== TG 20:4_32:1 ==

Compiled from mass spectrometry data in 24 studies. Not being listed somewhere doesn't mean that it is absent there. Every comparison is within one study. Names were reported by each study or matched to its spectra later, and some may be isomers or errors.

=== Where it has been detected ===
- blood plasma (Homo sapiens) — 4 studies
- liver (Mus musculus) — 2 studies
- blood plasma (Mus musculus) — 2 studies
- blood serum (Homo sapiens) — 1 study
- adipose stem cells (Homo sapiens) — 1 study
- umbilical cord blood plasma (Homo sapiens) — 1 study
- MCF-7 cells (Homo sapiens) — 1 study
- feces (Homo sapiens) — 1 study
- A549 cells (Homo sapiens) — 1 study
- T3M4 cells (Homo sapiens) — 1 study
- iPSC-derived microglia (Homo sapiens) — 1 study
- HEK293 cells (Homo sapiens) — 1 study
- microglia (Homo sapiens) — 1 study
- bone marrow-derived macrophages (Mus musculus) — 1 study
- liver tumor (Mus musculus) — 1 study
- brain (Mus musculus) — 1 study
- cortex (Mus musculus) — 1 study
- white adipose tissue (Myotis lucifugus) — 1 study
- liver (Rattus norvegicus) — 1 study

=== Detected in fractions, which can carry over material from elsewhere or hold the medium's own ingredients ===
- SH-SY5Y cells, endolysosomes (Homo sapiens) — 1 study

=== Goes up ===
- long-chain triglyceride ketogenic diet vs control diet — plasma of mice bearing WM3000 human melanoma xenografts — 2.2× (n=12)
- LCT-MCT ketogenic diet vs control diet — plasma of mice bearing WM3000 human melanoma xenografts — 2.6× (n=12)
- acetylated LDL preload vs untreated — bone marrow-derived macrophages from male C57BL/6J mice — 9.3× (n=4)
- TLR2 ligand (48 h) vs untreated — bone marrow-derived macrophages from male C57BL/6J mice — 1.7× (n=4)
- TLR3 ligand (48 h) vs untreated — bone marrow-derived macrophages from male C57BL/6J mice — 21× (n=4)
- TLR4 ligand (48 h) vs untreated — bone marrow-derived macrophages from male C57BL/6J mice — 52× (n=4); this study has 7 more such comparisons
- TLR3 ligand (24 h) vs untreated — bone marrow-derived macrophages differentiated in culture from C57BL/6J mice — 2.7× (n=4)
- TLR4 ligand (24 h) vs untreated — bone marrow-derived macrophages differentiated in culture from C57BL/6J mice — 2× (n=4)
- TLR7 ligand (24 h) vs untreated — bone marrow-derived macrophages differentiated in culture from C57BL/6J mice — 1.8× (n=4)
- TLR9 ligand (24 h) vs untreated — bone marrow-derived macrophages differentiated in culture from C57BL/6J mice — 1.7× (n=4); this study has 5 more such comparisons
- high fat diet vs control diet, both PBS injected — liver of adult male C57BL/6N mice — 6.8× (n=4)
- giredestrant (2 days) vs DMSO — human MCF-7 breast cancer cells — 1.7× (n=4)
- giredestrant (7 days) vs DMSO — human MCF-7 breast cancer cells — 2.5× (n=4)
- giredestrant (14 days) vs DMSO — human MCF-7 breast cancer cells — 2× (n=4)
- giredestrant (1 nM, 7 days) vs DMSO — human MCF-7 breast cancer cells — 2.7× (n=4)
- palbociclib (200 nM, 7 days) vs DMSO — human MCF-7 breast cancer cells — 1.6× (n=4)
- giredestrant plus palbociclib (7 days) vs DMSO — human MCF-7 breast cancer cells — 6.6× (n=4)
- giredestrant (1 nM, 7 days) vs DMSO — human T-47D breast cancer cells — 1.8× (n=4)
- giredestrant plus palbociclib (7 days) vs DMSO — human T-47D breast cancer cells — 1.9× (n=4)